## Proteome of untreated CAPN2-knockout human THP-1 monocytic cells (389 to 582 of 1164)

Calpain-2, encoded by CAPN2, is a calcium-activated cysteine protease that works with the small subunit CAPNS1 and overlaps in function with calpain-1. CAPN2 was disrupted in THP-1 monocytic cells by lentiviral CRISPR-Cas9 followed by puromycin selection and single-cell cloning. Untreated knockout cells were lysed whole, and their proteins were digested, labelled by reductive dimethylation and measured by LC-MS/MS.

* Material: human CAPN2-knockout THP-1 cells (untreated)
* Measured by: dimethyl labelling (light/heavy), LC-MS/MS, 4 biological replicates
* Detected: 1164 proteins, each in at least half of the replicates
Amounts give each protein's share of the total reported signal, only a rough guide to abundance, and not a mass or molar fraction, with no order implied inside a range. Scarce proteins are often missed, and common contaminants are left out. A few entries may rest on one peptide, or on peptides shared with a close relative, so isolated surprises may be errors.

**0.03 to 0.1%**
{"symbol": "ACO2", "description": "Aconitate hydratase, mitochondrial"}
{"symbol": "ALYREF", "description": "THO complex subunit 4"}
{"symbol": "ANP32B", "description": "Acidic leucine-rich nuclear phosphoprotein 32 family member B"}
{"symbol": "APRT", "description": "Adenine phosphoribosyltransferase"}
{"symbol": "ATP1B3", "description": "Sodium/potassium-transporting ATPase subunit beta-3"}
{"symbol": "BANF1", "description": "Barrier-to-autointegration factor"}
{"symbol": "CAPN1", "description": "Calpain-1 catalytic subunit"}
{"symbol": "CAPRIN1", "description": "Caprin-1"}
{"symbol": "CCT5", "description": "T-complex protein 1 subunit epsilon"}
{"symbol": "COTL1", "description": "Coactosin-like protein"}
{"symbol": "DDX3X/DDX3Y", "description": "ATP-dependent RNA helicase DDX3X"}
{"symbol": "EIF3C/EIF3CL", "description": "Eukaryotic translation initiation factor 3 subunit C"}
{"symbol": "EIF5B", "description": "Eukaryotic translation initiation factor 5B"}
{"symbol": "EVL", "description": "Ena/VASP-like protein"}
{"symbol": "GMPS", "description": "GMP synthase [glutamine-hydrolyzing]"}
{"symbol": "GSTP1", "description": "Glutathione S-transferase P"}
{"symbol": "H2BC21/H2BC3/H2BC17/…", "description": "Histone H2B type 2-E"}
{"symbol": "HSD17B4", "description": "Peroxisomal multifunctional enzyme type 2"}
{"symbol": "IRF2BP2", "description": "Interferon regulatory factor 2-binding protein 2"}
{"symbol": "LASP1", "description": "LIM and SH3 domain protein 1"}
{"symbol": "LONP1", "description": "Lon protease homolog, mitochondrial"}
{"symbol": "LRRC59", "description": "Leucine-rich repeat-containing protein 59"}
{"symbol": "MYL12A/MYL12B/MYL9", "description": "Myosin regulatory light chain 12A"}
{"symbol": "PABPN1/BCL2L2", "description": "Polyadenylate-binding protein 2"}
{"symbol": "PRDX2", "description": "Peroxiredoxin-2"}
{"symbol": "PRDX6", "description": "Peroxiredoxin-6"}
{"symbol": "PSMA7/PSMA8", "description": "Proteasome subunit alpha type-7"}
{"symbol": "PSMD3", "description": "26S proteasome non-ATPase regulatory subunit 3"}
{"symbol": "PSME1", "description": "Proteasome activator complex subunit 1"}
{"symbol": "PTGES3", "description": "Prostaglandin E synthase 3"}
{"symbol": "RAB7A", "description": "Ras-related protein Rab-7a"}
{"symbol": "RALY", "description": "RNA-binding protein Raly"}
{"symbol": "RPL30", "description": "Large ribosomal subunit protein eL30"}
{"symbol": "RPLP2", "description": "Large ribosomal subunit protein P2"}
{"symbol": "RPS17", "description": "Small ribosomal subunit protein eS17"}
{"symbol": "RPS26/RPS26P11", "description": "Small ribosomal subunit protein eS26"}
{"symbol": "SRSF3", "description": "Serine/arginine-rich splicing factor 3"}
{"symbol": "TARDBP", "description": "TAR DNA-binding protein 43"}
{"symbol": "THRAP3", "description": "Thyroid hormone receptor-associated protein 3"}
{"symbol": "UQCRC2", "description": "Cytochrome b-c1 complex subunit 2, mitochondrial"}
{"symbol": "VAPA/VAPB", "description": "Vesicle-associated membrane protein-associated protein A"}
{"symbol": "VDAC2", "description": "Non-selective voltage-gated ion channel VDAC2"}
{"symbol": "YWHAH", "description": "14-3-3 protein eta"}

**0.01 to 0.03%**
{"symbol": "ACADVL", "protein_name": "Very long-chain specific acyl-CoA dehydrogenase, mitochondrial"}
{"symbol": "ADH5", "protein_name": "Alcohol dehydrogenase class-3"}
{"symbol": "ADRM1", "protein_name": "Proteasomal ubiquitin receptor ADRM1"}
{"symbol": "AIMP1", "protein_name": "Aminoacyl tRNA synthase complex-interacting multifunctional protein 1"}
{"symbol": "ANXA1", "protein_name": "Annexin A1"}
{"symbol": "ANXA4", "protein_name": "Annexin A4"}
{"symbol": "ARHGAP45", "protein_name": "Rho GTPase-activating protein 45"}
{"symbol": "ARHGEF2", "protein_name": "Rho guanine nucleotide exchange factor 2"}
{"symbol": "ARPC3", "protein_name": "Actin-related protein 2/3 complex subunit 3"}
{"symbol": "ATP5F1D", "protein_name": "ATP synthase F(1) complex subunit delta, mitochondrial"}
{"symbol": "ATP6V1B2/ATP6V1B1", "protein_name": "V-type proton ATPase subunit B, brain isoform"}
{"symbol": "CAST", "protein_name": "Calpastatin"}
{"symbol": "CDV3", "protein_name": "Protein CDV3 homolog"}
{"symbol": "CHCHD3", "protein_name": "MICOS complex subunit MIC19"}
{"symbol": "CHI3L1", "protein_name": "Chitinase-3-like protein 1"}
{"symbol": "CNN2", "protein_name": "Calponin-2"}
{"symbol": "CORO1B", "protein_name": "Coronin-1B"}
{"symbol": "CORO1C", "protein_name": "Coronin-1C"}
{"symbol": "CSDE1", "protein_name": "Cold shock domain-containing protein E1"}
{"symbol": "CTPS1", "protein_name": "CTP synthase 1"}
{"symbol": "CTSG", "protein_name": "Cathepsin G"}
{"symbol": "CYB5R3", "protein_name": "NADH-cytochrome b5 reductase 3"}
{"symbol": "DARS1", "protein_name": "Aspartate--tRNA ligase, cytoplasmic"}
{"symbol": "DBI", "protein_name": "Acyl-CoA-binding protein"}
{"symbol": "DBNL", "protein_name": "Drebrin-like protein"}
{"symbol": "DDB1", "protein_name": "DNA damage-binding protein 1"}
{"symbol": "DDOST", "protein_name": "Dolichyl-diphosphooligosaccharide--protein glycosyltransferase 48 kDa subunit"}
{"symbol": "DDX1", "protein_name": "ATP-dependent RNA helicase DDX1"}
{"symbol": "DSTYK", "protein_name": "Dual serine/threonine and tyrosine protein kinase"}
{"symbol": "DUT", "protein_name": "Deoxyuridine 5'-triphosphate nucleotidohydrolase, mitochondrial"}
{"symbol": "DYNC1H1", "protein_name": "Cytoplasmic dynein 1 heavy chain 1"}
{"symbol": "DYNC1I2", "protein_name": "Cytoplasmic dynein 1 intermediate chain 2"}
{"symbol": "EIF3A", "protein_name": "Eukaryotic translation initiation factor 3 subunit A"}
{"symbol": "EIF3D", "protein_name": "Eukaryotic translation initiation factor 3 subunit D"}
{"symbol": "EIF3G", "protein_name": "Eukaryotic translation initiation factor 3 subunit G"}
{"symbol": "EIF3H", "protein_name": "Eukaryotic translation initiation factor 3 subunit H"}
{"symbol": "EIF4H", "protein_name": "Eukaryotic translation initiation factor 4H"}
{"symbol": "EIF5", "protein_name": "Eukaryotic translation initiation factor 5"}
{"symbol": "EIF6", "protein_name": "Eukaryotic translation initiation factor 6"}
{"symbol": "ENO2", "protein_name": "Gamma-enolase"}
{"symbol": "ERP44", "protein_name": "Endoplasmic reticulum resident protein 44"}
{"symbol": "ETF1", "protein_name": "Eukaryotic peptide chain release factor subunit 1"}
{"symbol": "FKBP1A", "protein_name": "Peptidyl-prolyl cis-trans isomerase FKBP1A"}
{"symbol": "FKBP4", "protein_name": "Peptidyl-prolyl cis-trans isomerase FKBP4"}
{"symbol": "G3BP1", "protein_name": "Ras GTPase-activating protein-binding protein 1"}
{"symbol": "GATD3", "protein_name": "Glutamine amidotransferase-like class 1 domain-containing protein 3, mitochondrial"}
{"symbol": "GMFG/GMFB", "protein_name": "Glia maturation factor gamma"}
{"symbol": "GNAI2/GNAI1/GNAO1", "protein_name": "Guanine nucleotide-binding protein G(i) subunit alpha-2"}
{"symbol": "GPR161", "protein_name": "G-protein coupled receptor 161"}
{"symbol": "GSPT1/GSPT2", "protein_name": "Eukaryotic peptide chain release factor GTP-binding subunit ERF3A"}
{"symbol": "GSTO1", "protein_name": "Glutathione S-transferase omega-1"}
{"symbol": "GTF2I", "protein_name": "General transcription factor II-I"}
{"symbol": "HEXB", "protein_name": "Beta-hexosaminidase subunit beta"}
{"symbol": "HLA-B", "protein_name": "HLA class I histocompatibility antigen, B alpha chain"}
{"symbol": "HM13", "protein_name": "Signal peptide peptidase"}
{"symbol": "HMGN1", "protein_name": "Non-histone chromosomal protein HMG-14"}
{"symbol": "HNRNPR", "protein_name": "Heterogeneous nuclear ribonucleoprotein R"}
{"symbol": "HNRNPUL2", "protein_name": "Heterogeneous nuclear ribonucleoprotein U-like protein 2"}
{"symbol": "HP1BP3", "protein_name": "Heterochromatin protein 1-binding protein 3"}
{"symbol": "ILF2", "protein_name": "Interleukin enhancer-binding factor 2"}
{"symbol": "JPT1", "protein_name": "Jupiter microtubule associated homolog 1"}
{"symbol": "KATNAL2", "protein_name": "Katanin p60 ATPase-containing subunit A-like 2"}
{"symbol": "KIF5B/KIF5C/KIF5A", "protein_name": "Kinesin-1 heavy chain"}
{"symbol": "LAMP1", "protein_name": "Lysosome-associated membrane glycoprotein 1"}
{"symbol": "LARS1", "protein_name": "Leucine--tRNA ligase, cytoplasmic"}
{"symbol": "LMAN1", "protein_name": "Protein ERGIC-53"}
{"symbol": "LRPPRC", "protein_name": "Leucine-rich PPR motif-containing protein, mitochondrial"}
{"symbol": "MARCKS", "protein_name": "Myristoylated alanine-rich C-kinase substrate"}
{"symbol": "MKI67", "protein_name": "Proliferation marker protein Ki-67"}
{"symbol": "MYH14", "protein_name": "Myosin-14"}
{"symbol": "NAA10/NAA11", "protein_name": "N-alpha-acetyltransferase 10"}
{"symbol": "NME1", "protein_name": "Nucleoside diphosphate kinase A"}
{"symbol": "NMT1", "protein_name": "Glycylpeptide N-tetradecanoyltransferase 1"}
{"symbol": "NOP58", "protein_name": "Nucleolar protein 58"}
{"symbol": "OLA1", "protein_name": "Obg-like ATPase 1"}
{"symbol": "PABPC4/PABPC4L", "protein_name": "Polyadenylate-binding protein 4"}
{"symbol": "PARK7", "protein_name": "Parkinson disease protein 7"}
{"symbol": "PDAP1", "protein_name": "28 kDa heat- and acid-stable phosphoprotein"}
{"symbol": "PDCD6IP", "protein_name": "Programmed cell death 6-interacting protein"}
{"symbol": "PLEK", "protein_name": "Pleckstrin"}
{"symbol": "PPA1", "protein_name": "Inorganic pyrophosphatase"}
{"symbol": "PPP2R1A/PPP2R1B", "protein_name": "Serine/threonine-protein phosphatase 2A 65 kDa regulatory subunit A alpha isoform"}
{"symbol": "PRDX3", "protein_name": "Thioredoxin-dependent peroxide reductase, mitochondrial"}
{"symbol": "PSAT1", "protein_name": "Phosphoserine aminotransferase"}
{"symbol": "PSMA1", "protein_name": "Proteasome subunit alpha type-1"}
{"symbol": "PSMA4", "protein_name": "Proteasome subunit alpha type-4"}
{"symbol": "PSMA6", "protein_name": "Proteasome subunit alpha type-6"}
{"symbol": "PSMB1", "protein_name": "Proteasome subunit beta type-1"}
{"symbol": "PSMC1", "protein_name": "26S proteasome regulatory subunit 4"}
{"symbol": "PSMC2", "protein_name": "26S proteasome regulatory subunit 7"}
{"symbol": "PSMD2", "protein_name": "26S proteasome non-ATPase regulatory subunit 2"}
{"symbol": "PSME2", "protein_name": "Proteasome activator complex subunit 2"}
{"symbol": "PYCARD", "protein_name": "Apoptosis-associated speck-like protein containing a CARD"}
{"symbol": "PYGL/PYGM/PYGB", "protein_name": "Glycogen phosphorylase, liver form"}
{"symbol": "RAB11A/RAB11B", "protein_name": "Ras-related protein Rab-11A"}
{"symbol": "RAB6A/RAB6B/RAB39A", "protein_name": "Ras-related protein Rab-6A"}
{"symbol": "RBM14", "protein_name": "RNA-binding protein 14"}
{"symbol": "RBM15", "protein_name": "RNA-binding protein 15"}
{"symbol": "RBM25", "protein_name": "RNA-binding protein 25"}
{"symbol": "RBM39", "protein_name": "RNA-binding protein 39"}
{"symbol": "RBM8A", "protein_name": "RNA-binding protein 8A"}
{"symbol": "RCN1", "protein_name": "Reticulocalbin-1"}
{"symbol": "RNASET2/PDE4B", "protein_name": "Ribonuclease T2"}
{"symbol": "RPL10", "protein_name": "Large ribosomal subunit protein uL16"}
{"symbol": "RPL15", "protein_name": "Large ribosomal subunit protein eL15"}
{"symbol": "RPL19", "protein_name": "Large ribosomal subunit protein eL19"}
{"symbol": "RPL23A", "protein_name": "Large ribosomal subunit protein uL23"}
{"symbol": "RPL29", "protein_name": "Large ribosomal subunit protein eL29"}
{"symbol": "RPL31", "protein_name": "Large ribosomal subunit protein eL31"}
{"symbol": "RPL36A/RPL36AL", "protein_name": "Large ribosomal subunit protein eL42"}
{"symbol": "RPL7A", "protein_name": "Large ribosomal subunit protein eL8"}
{"symbol": "RPL9", "protein_name": "Large ribosomal subunit protein uL6"}
{"symbol": "RPLP1", "protein_name": "Large ribosomal subunit protein P1"}
{"symbol": "RPN2", "protein_name": "Dolichyl-diphosphooligosaccharide--protein glycosyltransferase subunit 2"}
{"symbol": "RPS12", "protein_name": "Small ribosomal subunit protein eS12"}
{"symbol": "RPS15", "protein_name": "Small ribosomal subunit protein uS19"}
{"symbol": "RPS24", "protein_name": "Small ribosomal subunit protein eS24"}
{"symbol": "RPS27", "protein_name": "Small ribosomal subunit protein eS27"}
{"symbol": "RTN4", "protein_name": "Reticulon-4"}
{"symbol": "RUVBL2", "protein_name": "RuvB-like 2"}
{"symbol": "SAE1", "protein_name": "SUMO-activating enzyme subunit 1"}
{"symbol": "SAP18", "protein_name": "Histone deacetylase complex subunit SAP18"}
{"symbol": "SERPINH1", "protein_name": "Serpin H1"}
{"symbol": "SF3A1", "protein_name": "Splicing factor 3A subunit 1"}
{"symbol": "SF3B3", "protein_name": "Splicing factor 3B subunit 3"}
{"symbol": "SLC16A1", "protein_name": "Monocarboxylate transporter 1"}
{"symbol": "SLC25A1", "protein_name": "Tricarboxylate transport protein, mitochondrial"}
{"symbol": "SMARCC2", "protein_name": "SWI/SNF complex subunit SMARCC2"}
{"symbol": "SOD2", "protein_name": "Superoxide dismutase [Mn], mitochondrial"}
{"symbol": "SON", "protein_name": "Protein SON"}
{"symbol": "SRP14", "protein_name": "Signal recognition particle 14 kDa protein"}
{"symbol": "SRP68", "protein_name": "Signal recognition particle subunit SRP68"}
{"symbol": "SRRT", "protein_name": "Serrate RNA effector molecule homolog"}
{"symbol": "STK10", "protein_name": "Serine/threonine-protein kinase 10"}
{"symbol": "STMN2/SREBF1", "protein_name": "Stathmin-2"}
{"symbol": "STT3A", "protein_name": "Dolichyl-diphosphooligosaccharide--protein glycosyltransferase subunit STT3A"}
{"symbol": "TBCA", "protein_name": "Tubulin-specific chaperone A"}
{"symbol": "TCOF1", "protein_name": "Treacle protein"}
{"symbol": "TFG", "protein_name": "Protein TFG"}
{"symbol": "TOMM40", "protein_name": "Mitochondrial import receptor subunit TOM40 homolog"}
{"symbol": "TPD52L2", "protein_name": "Tumor protein D54"}
{"symbol": "TPP1", "protein_name": "Tripeptidyl-peptidase 1"}
{"symbol": "TPT1", "protein_name": "Translationally-controlled tumor protein"}
{"symbol": "TSPYL1", "protein_name": "Testis-specific Y-encoded-like protein 1"}
{"symbol": "TUBAL3", "protein_name": "Tubulin alpha chain-like 3"}
{"symbol": "TXNL1", "protein_name": "Thioredoxin-like protein 1"}
{"symbol": "U2AF2", "protein_name": "Splicing factor U2AF 65 kDa subunit"}
{"symbol": "UBA2", "protein_name": "SUMO-activating enzyme subunit 2"}
{"symbol": "UBE2N/UBE2NL", "protein_name": "Ubiquitin-conjugating enzyme E2 N"}
{"symbol": "WDR11", "protein_name": "WD repeat-containing protein 11"}
{"symbol": "YARS1", "protein_name": "Tyrosine--tRNA ligase, cytoplasmic"}